Eny2 – Transcription and mRNA export factor ENY2 in Mus musculus

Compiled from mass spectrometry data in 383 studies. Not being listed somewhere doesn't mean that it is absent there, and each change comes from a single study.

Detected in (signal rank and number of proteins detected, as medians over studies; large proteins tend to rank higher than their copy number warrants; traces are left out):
* intestinal crypts  #500 of 4100 (1 study)
* femur  #610 of 6200 (1 study)
* pancreatic cancer cells  #790 of 7100 (1 study)
* pelvis  #760 of 6100 (1 study)
* pancreatic epithelial cells  #720 of 5400 (1 study)
* pluripotent stem cells  #840 of 7000 (1 study)
* forearm bone  #860 of 6400 (1 study)
* small cell lung cancer cells  #820 of 5700 (1 study)
* hepatoma cells  #1000 of 8600 (1 study)
* primary hepatocytes  #800 of 4900 (2 studies, 760 to 840)
* embryonic cerebral cortex  #890 of 6200 (2 studies, 850 to 940)
* renal proximal tubule cells  #520 of 2000 (1 study)
* calvarial osteoblasts  #820 of 4800 (1 study)
* mast cells  #1100 of 6600 (1 study)
* hematopoietic progenitor cells  #1200 of 6600 (1 study)
* neuroblastoma tumor  #1400 of 8200 (2 studies, 1100 to 1700)
* neural stem cells  #970 of 4000 (3 studies, 680 to 1200)
* intestine  #1400 of 7600 (3 studies, 590 to 2000)
* hepatocytes  #1300 of 5300 (2 studies, 300 to 2200)
* Hepa 1-6 cells  #1400 of 6100 (2 studies, 730 to 2000)
* CD4+ T cells  #1500 of 7100 (7 studies, 750 to 4600)
* BMA3.1A7 cells  #1400 of 5500 (1 study)
* astrocytes  #1600 of 6800 (2 studies, 1000 to 2100)
* J774A.1 cells  #1500 of 5900 (1 study)
* RIL-175 cells  #870 of 1900 (1 study)
* bone marrow  #1500 of 5700 (2 studies, 1100 to 2000)
* CD8+ T cells  #1700 of 6700 (10 studies, middle half 1200 to 2000)
* head  #1600 of 5800 (1 study)
* LSK hematopoietic stem and progenitor cells  #830 of 1500 (1 study)
* skin fibroblasts  #1600 of 5400 (1 study)
* thymus  #1900 of 7900 (2 studies, 1500 to 2400)
* embryonic fibroblasts  #1700 of 5900 (22 studies, middle half 1300 to 2300)
* iKras PDAC cells  #1600 of 5100 (1 study)
* AML12 cells  #1400 of 4100 (3 studies, 1200 to 1700)
* mIMCD-3 cells  #1600 of 5100 (2 studies, 1400 to 1700)
* fetal liver HSPCs  #1300 of 3300 (1 study)
* cortical neurons  #1800 of 6000 (5 studies, 1600 to 5100)
* neocortex  #1600 of 5100 (1 study)
* colon  #2100 of 8200 (4 studies, 1700 to 2300)
* NIH-3T3 cells  #1600 of 4600 (8 studies, middle half 1100 to 2400)
* splenic red pulp macrophages  #1800 of 6400 (1 study)
* mammary tumor cells  #1200 of 2800 (2 studies, 1200 to 1300)
* blastocyst  #1700 of 5200 (2 studies, 850 to 2500)
* glomerulus  #2000 of 7400 (2 studies, 560 to 3400)
* calvaria  #1600 of 4600 (1 study)
* embryonic stem cells  #1700 of 4900 (24 studies, middle half 1300 to 2100)
* GT1-7 cells  #1500 of 3700 (1 study)
* pericytes  #1700 of 5000 (1 study)
* embryo  #1800 of 5400 (2 studies, 1700 to 1900)
* spleen  #2300 of 8100 (7 studies, 1300 to 3300)
* microglia  #2000 of 6100 (6 studies, 1400 to 3900)
* cochlea  #980 of 1500 (1 study)
* C2C12 myotubes  #1900 of 5400 (2 studies, 1800 to 1900)
* primary myoblasts  #1800 of 5000 (2 studies, 1400 to 2200)
* retinal progenitor cells  #1800 of 4700 (1 study)
* Paneth cells (Mus musculus with Salmonella enterica)  #1700 of 4600 (1 study)
* jejunum  #2100 of 6700 (2 studies, 2000 to 2200)
* leukemia stem cells  #2000 of 6100 (2 studies, 1700 to 2400)
* peritoneal macrophages  #2200 of 6800 (1 study)
* Th2 cells  #2300 of 7200 (2 studies, 1800 to 2800)
* Paneth cells  #1800 of 4600 (1 study)
* Pfa1 embryonic fibroblasts  #1200 of 1900 (1 study)
* pancreas  #2300 of 7400 (2 studies, 2100 to 2500)
* skeletal muscle  #2300 of 7500 (2 studies, 1200 to 3400)
* lens  #1500 of 3200 (1 study)
* LM3 cells  #2100 of 5800 (1 study)
* reticulocytes  #1200 of 1900 (1 study)
* macrophages  #2100 of 5500 (2 studies, 1500 to 2600)
* somites  #2400 of 7500 (1 study)
* intestinal organoids  #2100 of 5300 (2 studies, 1800 to 2300)
* Neuro-2a cells  #2000 of 5200 (4 studies, 1100 to 3400)
* cerebellum  #2300 of 6600 (5 studies, 1700 to 4100)
* blood progenitor cells  #2600 of 8300 (1 study)
* pancreatic cancer organoids  #2000 of 5100 (1 study)
* MII oocytes  #2100 of 5200 (2 studies, 2000 to 2200)
* cerebral cortex  #2400 of 6700 (6 studies, 960 to 3600)
* cultured microglia  #2400 of 7000 (1 study)
* kidney medullary cells  #1900 of 4200 (1 study)
* round spermatids  #2300 of 6100 (2 studies, 2200 to 2400)
* anterior presomitic mesoderm  #2500 of 7500 (1 study)
* immortalized bone marrow-derived macrophages  #1900 of 4200 (4 studies, 1300 to 3300)
* cortical cultures (Mus musculus with Human alphaherpesvirus 1)  #1900 of 4100 (1 study)
* spermatocytes  #2500 of 7000 (1 study)
* Hoxb8 progenitor cells  #2100 of 4800 (1 study)
* cortical cultures  #2000 of 4200 (1 study)
* T cells  #2400 of 6100 (3 studies, 1500 to 2400)
* activated B cells  #2700 of 7800 (2 studies, 2000 to 3500)
* late 1-cell embryo  #2300 of 5200 (2 studies, 2000 to 2500)
* embryo head  #2700 of 7400 (1 study)
* lung  #2500 of 6300 (9 studies, middle half 2100 to 3000)
* RAW264.7 cells  #2300 of 5300 (3 studies, 1900 to 2400)
* spleen B cells  #2400 of 5900 (2 studies, 2400 to 2500)
* posterior presomitic mesoderm  #2700 of 7400 (1 study)
* spermatogonia  #2400 of 5900 (2 studies, 2000 to 2900)
* spinal cord stem cell cultures  #2200 of 4900 (1 study)
* intestinal epithelial cells  #2700 of 7300 (1 study)
* epididymal white adipose tissue  #2500 of 6200 (3 studies, 1900 to 2700)
* colon epithelium (Mus musculus with Citrobacter rodentium)  #2500 of 6300 (1 study)
* cytotoxic T cells  #2600 of 6600 (5 studies, 2500 to 4100)
* bEnd.3 cells  #2400 of 5300 (2 studies, 2300 to 2400)
* marginal zone B cells  #2300 of 4900 (1 study)
* splenic marginal zone B cells  #2300 of 4900 (1 study)
* brain endothelial cells  #2400 of 5500 (3 studies, 1400 to 2500)
* ovary  #2700 of 6900 (2 studies, 1900 to 3500)
* oocytes  #2300 of 4800 (2 studies, 2200 to 2400)
* bone marrow neutrophils  #2000 of 3700 (2 studies, 1400 to 2600)
* stomach  #3000 of 8000 (2 studies, 1800 to 4100)
* testis  #2900 of 7800 (4 studies, 920 to 4000)
* colon epithelial cells  #2500 of 5800 (2 studies, 2400 to 2700)
* liver  #2500 of 5600 (51 studies, middle half 1800 to 3100)
* MEF cells  #2400 of 5100 (1 study)
* bone marrow monocytes  #2200 of 4100 (1 study)
* ileum  #2600 of 6100 (1 study)
* cortical GFP-negative cells  #2300 of 4700 (1 study)
* Ba/F3 cells  #2600 of 5700 (1 study)
* morula  #2300 of 4300 (2 studies, 1500 to 3000)
* fibroblasts  #2800 of 6400 (2 studies, 2600 to 3000)
* dentate gyrus granule cell layer  #2100 of 3700 (1 study)
* distal colon  #2700 of 6000 (1 study)
* Th17 cells  #1900 of 3100 (1 study)
* AML cells  #2600 of 5600 (1 study)
* bone marrow-derived macrophages  #2800 of 6200 (8 studies, middle half 1700 to 3500)
* hippocampal neurons  #3000 of 7300 (2 studies, 1400 to 4600)
* lung fibroblasts  #3000 of 7100 (1 study)
* Y1 cells  #2100 of 3400 (1 study)
* MH22a cells  #2900 of 6300 (1 study)
* spinal cord neural stem cells  #2700 of 5400 (1 study)
* B cells  #2500 of 4700 (2 studies, 1900 to 3100)
* proximal colon  #2800 of 5900 (1 study)
* ML-1 cells  #3100 of 7000 (1 study)
* bone marrow pro/pre-B cells  #2400 of 4200 (1 study)
* cultured hippocampal neurons  #2500 of 4400 (1 study)
* forepaw  #2200 of 3500 (1 study)
* heart  #2800 of 5700 (4 studies, 2600 to 4500)
* hippocampus  #3100 of 6600 (10 studies, middle half 3000 to 3300)
* MutuDC cells  #3100 of 6400 (1 study)
* cortico-hippocampal neurons  #2400 of 3800 (1 study)
* lymph node T cells  #3200 of 7000 (1 study)
* mini-oocytes  #3000 of 6000 (1 study)
* prefrontal cortex  #3100 of 6400 (1 study)
* retina  #2800 of 5300 (6 studies, 570 to 4100)
* kidney  #3200 of 6600 (10 studies, middle half 2100 to 3400)
* lung tumor  #2800 of 5000 (2 studies, 2700 to 2900)
* brain  #3100 of 6000 (19 studies, middle half 2700 to 3900)
* γδT17 cells  #3200 of 6100 (1 study)
* back skin  #2500 of 3600 (1 study)
* cortex  #3400 of 6700 (1 study)
* BV-2 cells  #3300 of 6200 (3 studies, 1500 to 3700)
* LLC cells  #3100 of 5500 (1 study)
* late 2-cell embryo  #3000 of 5200 (2 studies, 3000 to 3100)
* gastruloids  #3000 of 5000 (1 study)
* hypothalamus  #3400 of 6300 (5 studies, 2000 to 4100)
* muscle stem cells  #3300 of 5900 (2 studies, 2400 to 4100)
* cortical neurons (Mus musculus with West Nile virus)  #3000 of 4800 (1 study)
* colon (Mus musculus with Citrobacter rodentium)  #2900 of 4700 (1 study)
* pancreatic islets  #3300 of 5900 (3 studies, 2300 to 3400)
* quadriceps muscle  #2700 of 4000 (1 study)
* lung neutrophils  #2700 of 3800 (1 study)
* Hoxb8-derived macrophages  #2900 of 4300 (1 study)
* liver sinusoidal endothelial cells  #3600 of 6500 (1 study)
* cortical astrocytes  #3600 of 6500 (1 study)
* preosteoclasts  #3400 of 5600 (1 study)
* cardiac outflow tract  #3600 of 6200 (1 study)
* thalamus  #4300 of 8800 (1 study)
* NSC-34 cells  #3700 of 6300 (1 study)
* B16 cells  #3500 of 5600 (1 study)
* bone marrow inflammatory monocytes  #3800 of 6700 (1 study)
* peritoneal mast cells  #3200 of 4700 (1 study)
* liver-recruited macrophages  #3200 of 4600 (1 study)
* aorta  #3300 of 4800 (1 study)
* N9 microglia  #3800 of 6300 (1 study)
* peritoneal exudate cells  #3300 of 4700 (1 study)
* CGR8 cells  #3700 of 6000 (1 study)
* activated splenocytes  #3400 of 5000 (1 study)
* brown adipose tissue  #3900 of 6100 (3 studies, 2500 to 4800)
* striatum  #4400 of 7200 (4 studies, 3300 to 6000)
* B16-F10 cells  #4500 of 7400 (1 study)
* blood myeloid cells  #4200 of 6000 (1 study)
* kidney tubules  #4400 of 6600 (1 study)
* visceral adipose tissue  #5100 of 8700 (1 study)
* gonadal white adipocytes  #4900 of 7600 (1 study)
* subcutaneous adipose tissue  #5300 of 8700 (1 study)
* IMG microglial cells  #5400 of 8100 (1 study)
* primary neurons  #6000 of 9200 (1 study)

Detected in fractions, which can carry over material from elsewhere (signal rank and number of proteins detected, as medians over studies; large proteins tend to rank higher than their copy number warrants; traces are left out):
* liver, pericentric heterochromatin  #310 of 2100 (1 study)
* brain, pericentric heterochromatin  #350 of 2800 (1 study)
* liver, nucleus  #430 of 2800 (1 study)
* iKras PDAC cells, OOPS organic phase  #420 of 2600 (1 study)
* stem cells, chromatin  #550 of 4300 (1 study)
* brain, nucleus  #470 of 3100 (1 study)
* pluripotent stem cells, chromatin  #670 of 5600 (1 study)
* embryonic stem cells, chromatin  #790 of 6100 (2 studies, 540 to 1000)
* embryonic stem cells, nucleus  #920 of 6700 (1 study)
* kidney, nuclear extract  #1000 of 7200 (1 study)
* liver, nuclear extract  #1000 of 6500 (1 study)
* RAW264.7 cells, phagosomes  #680 of 2800 (1 study)
* lung, nuclear extract  #1300 of 7400 (1 study)
* hepatic stellate cells, cytosol  #930 of 3100 (1 study)
* bone marrow, cytoplasm  #1600 of 7300 (1 study)
* mesothelial cells, membranes  #1500 of 6000 (1 study)
* small intestinal epithelial cells, cytosol  #1500 of 4900 (1 study)
* bone marrow, membranes  #2100 of 8500 (1 study)

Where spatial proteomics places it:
* nucleus  liver

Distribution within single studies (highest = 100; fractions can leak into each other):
* MII oocytes 100, blastocyst 86, late 1-cell embryo 77, late 2-cell embryo 53, down to 4-cell embryo 31
* microglia 100, BV-2 cells 90, cultured microglia 27
* fractions of 4T1 cells: 2800 g pellet 100, large extracellular vesicles 58, blebbisomes 41, small extracellular vesicles 29, down to motile vesicles 14

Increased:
* trametinib plus nintedanib (3 days) vs untreated [secreted proteins in concentrated culture supernatant of mouse 9091 pancreatic cancer cells]: 2.1-fold (n=3)
* trametinib plus nintedanib (7 days) vs untreated [secreted proteins in concentrated culture supernatant of mouse 9091 pancreatic cancer cells]: 2.5-fold (n=3)
* activated vs naive [primary B cells from mouse lymph nodes]: 2.2-fold (n=3)
* 120 h vs 0 h [mouse embryonic stem cell-derived gastruloids]: 1.6-fold (n=3)
* 72 h vs 0 h [mouse embryonic stem cell-derived gastruloids]: 1.8-fold (n=3)
* transfected Kdo2-lipid A (1 ng/mL, 24 h) vs untreated [immortalized bone-marrow-derived macrophages from mice]: 1.8-fold (n=3)
* LPS (6 h) vs untreated, in MARCKS knockout cells [immortalized mouse macrophages with CRISPR MARCKS knockout]: 2.1-fold (n=3)
* LPS (24 h) vs untreated, in MARCKS knockout cells [immortalized mouse macrophages with CRISPR MARCKS knockout]: 1.6-fold (n=3)
* wild-type Citrobacter rodentium infection vs uninfected [intestinal epithelial cells isolated from the colon of mice]: 1.4-fold (n=2)
* C26 tumour-bearing cachexia vs PBS control, both vehicle-treated [liver of adult male CD2F1 mice]: 1.6-fold (n=4)
* 24 h activation with anti-CD3/CD28 vs resting, young mice [naive CD4+ T cells purified from spleens of mice]: 1.8-fold (n=3)
* valinomycin vs vehicle [mouse NIH-3T3 fibroblasts]: 1.8-fold (n=3)
* Pkp2 conditional knockout vs control [right ventricle of mice]: 1.5-fold (n=5)
* zygotene vs leptotene spermatocytes [sorted male germ cells from mouse testis]: 1.7-fold (n=3)

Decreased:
* 4 weeks vs 1 week of age [brain of C57BL/6J mice]: 2-fold (n=9)
* FOXK1 overexpression vs empty vector, both activated with CD3/CD28 for 48 h [primary CD4+ T cells from mice transduced with a Foxk1 vector vs primary CD4+ T cells from mice transduced with an empty vector]: 1.8-fold (n=4)
* DSS colitis day 80 vs healthy [decellularized extracellular matrix of colon from mice]: 2.5-fold (n=5)
* serum/LIF steady state vs 2iL ground state [mouse E14Tg2a embryonic stem cells]: 5.2-fold (n=3)
* day 4 neutrophils vs day 0 progenitors, control cells [neutrophils differentiated from mouse Hoxb8 cells for 4 days vs mouse Hoxb8 cell-derived progenitors, before differentiation]: 1.7-fold (n=3)
* 4 weeks vs 1 week of age [kidney of C57BL/6J mice]: 1.9-fold (n=10)
* postnatal day 30 vs postnatal day 1, wild type [whole lenses of postnatal day 30 C57BL/6J mice vs whole lenses of postnatal day 1 C57BL/6J mice]: 1.4-fold (n=3)
* 4 weeks vs 1 week of age [liver of C57BL/6J mice]: 1.7-fold (n=10)
* high-fat diet vs regular chow diet, 3 months [liver of Ldlr-deficient mice]: 5.4-fold (n=6)
* valinomycin with oleic acid vs valinomycin alone [mouse NIH-3T3 fibroblasts]: 2.1-fold (n=3)
* postnatal day 5 vs day 2 [oocytes isolated from mouse ovaries]: 1.8-fold (n=6)
* postnatal day 15 vs day 10 [oocytes isolated from mouse ovaries]: 4.1-fold (n=6)
* 24 h 2D culture of primary hepatocytes vs whole liver [primary hepatocytes isolated from liver of adult male C57BL/6NTac mice and 2D-cultured vs liver of adult male C57BL/6NTac mice]: 3.1-fold (n=8)
* ERK inhibitor (24 h) vs DMSO [primary myoblasts isolated from mouse gastrocnemius muscle and expanded in culture]: 1.7-fold (n=3)
* round spermatids vs late diplotene spermatocytes [sorted male germ cells from mouse testis]: 1.7-fold (n=3)
* 4 weeks vs 1 week of age [spleen of C57BL/6J mice]: 1.7-fold (n=10)

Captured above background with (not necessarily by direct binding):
* EdU pulse-chase (2 h) vs DMSO control with 2 h chase [streptavidin pull-downs of EdU-labelled DNA-bound proteins from murine polyomavirus-infected C57 mouse embryonic fibroblasts]: quantified only in Chase EdU (n=5)
* anti-ESRRB IP vs control antibody IP, asynchronous cells [control-antibody and anti-ESRRB chromatin immunoprecipitates from crosslinked mouse E14 embryonic stem cells]: quantified only in Asyn ESRRB IP (n=3)

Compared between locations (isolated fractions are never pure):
* MoVes vs large EVs [extracellular vesicles from mouse 4T1 breast cancer cells]: 4.5-fold lower (n=3)
* lung vs liver, ZT7 [Mus musculus nuclear extract]: 1.6-fold lower (n=3)
* pDC vs cDC1 [Mus musculus]: 2.7-fold lower (n=4)
* pDC vs cDC2 [Mus musculus]: 3-fold higher (n=4)